Rm62, ATP-dependent RNA helicase p62, Drosophila melanogaster

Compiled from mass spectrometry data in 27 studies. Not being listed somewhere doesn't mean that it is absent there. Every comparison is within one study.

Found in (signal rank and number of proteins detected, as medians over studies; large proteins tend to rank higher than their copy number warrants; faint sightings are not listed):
S2R+ cells: rank 170 of 4200 (1 study)
S2 cells: rank 160 of 1400 (1 study)
S2 cells (Drosophila melanogaster with Cricket paralysis virus): rank 220 of 1400 (1 study)
embryo: rank 330 of 1600 (1 study)
testis: rank 640 of 5700 (1 study)
larva: rank 710 of 5100 (2 studies, 690 to 720)
flight muscle: rank 480 of 2200 (1 study)
prepupa: rank 850 of 6900 (1 study)
head: rank 710 of 4600 (4 studies, 220 to 820)
trachea: rank 280 of 700 (1 study)
whole body: rank 810 of 4900 (2 studies, 530 to 1100)
midgut: rank 740 of 1400 (3 studies, 510 to 740)
male accessory gland: rank 750 of 1500 (1 study)
preblastoderm embryo extract: rank 1100 of 2500 (1 study)
female reproductive tract: rank 950 of 1700 (1 study)

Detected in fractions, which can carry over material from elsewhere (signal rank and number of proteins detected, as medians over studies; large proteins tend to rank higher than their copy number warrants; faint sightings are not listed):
ovarian somatic cells, chromatin: rank 36 of 690 (1 study)
Kc167 cells, nucleus: rank 93 of 3600 (1 study)
embryo, nucleus: rank 95 of 3600 (1 study)
S2 cells, lipid droplets: rank 140 of 4100 (1 study)
L2-4 cells, final pellet: rank 150 of 3300 (1 study)
embryo, nuclear matrix: rank 100 of 1300 (1 study)
L2-4 cells, soluble nuclear extract: rank 330 of 3800 (1 study)
L2-4 cells, membranes: rank 330 of 3900 (1 study)
L2-4 cells, chromatin: rank 320 of 3400 (1 study)
brain, mitochondria: rank 360 of 2000 (1 study)
L2-4 cells, cytoplasm: rank 520 of 3300 (1 study)

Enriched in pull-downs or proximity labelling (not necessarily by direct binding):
NTAP-Ph pull-down vs mock pull-down — anti-protein A pull-downs from cryo-milled Drosophila melanogaster embryos — 3× (n=3)
formaldehyde crosslinked vs non-crosslinked — peptides released from oligo-dT pull-downs of Drosophila S2 cells — quantified only in FA (n=3)

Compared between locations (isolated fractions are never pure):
jump muscle vs flight muscle — Drosophila melanogaster — 2.2× lower (n=2)